# P82900 Non-specific lipid-transfer protein 2G in Triticum aestivum

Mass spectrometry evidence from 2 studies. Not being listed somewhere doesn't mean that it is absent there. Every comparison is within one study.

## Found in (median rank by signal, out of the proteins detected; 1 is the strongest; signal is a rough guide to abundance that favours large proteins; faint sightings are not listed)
* sourdough (microbial community with Triticum aestivum)	rank 64 of 2500 (1 study)
* yeast bread (Triticum aestivum with Saccharomyces cerevisiae)	rank 59 of 1400 (1 study)
* wheat flour	rank 87 of 1900 (1 study)
* sourdough bread (microbial community with Triticum aestivum)	rank 97 of 1800 (1 study)

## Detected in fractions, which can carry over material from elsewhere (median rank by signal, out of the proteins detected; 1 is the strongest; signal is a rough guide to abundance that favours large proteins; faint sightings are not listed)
* grain flour, albumin/globulin extract	rank 18 of 530 (1 study)